Title: LD35927p (Dmel\CG2258) in Drosophila melanogaster [Q9W3K6]

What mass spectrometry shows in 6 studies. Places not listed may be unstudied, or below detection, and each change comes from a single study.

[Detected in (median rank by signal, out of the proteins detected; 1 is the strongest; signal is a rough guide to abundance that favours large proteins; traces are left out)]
  head	#1600 of 5300 (3 studies, 1300 to 1800)
  prepupa	#3800 of 6900 (1 study)

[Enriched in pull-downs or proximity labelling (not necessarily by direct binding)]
  anti-BRP immunoprecipitation vs IgG control [immunoprecipitates from synaptosome preparations of adult Drosophila melanogaster heads]: 18-fold (n=4)
  MIM-Emerald pull-down vs yw control pull-down [anti-GFP pull-downs from salivary glands of third instar Drosophila melanogaster larvae]: 3.7-fold (n=4)